**Rattus norvegicus Isoform of Q1H5H1, Selenoprotein T (Selt)**

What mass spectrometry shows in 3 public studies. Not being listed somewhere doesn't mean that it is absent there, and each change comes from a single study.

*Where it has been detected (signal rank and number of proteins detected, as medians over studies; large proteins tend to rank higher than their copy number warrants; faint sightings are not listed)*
- cerebral cortex — #1900 of 3900 (1 study)
- cardiomyocytes — #2200 of 4000 (1 study)

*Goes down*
- membrane-enriched fraction of rat L6 myoblast cell line differentiated into myotubes; 3 days of differentiation vs undifferentiated myoblasts: 1.5-fold (n=3)
- membrane-enriched fraction of rat L6 myoblast cell line differentiated into myotubes; 7-day myotubes vs undifferentiated myoblasts: 1.8-fold (n=3)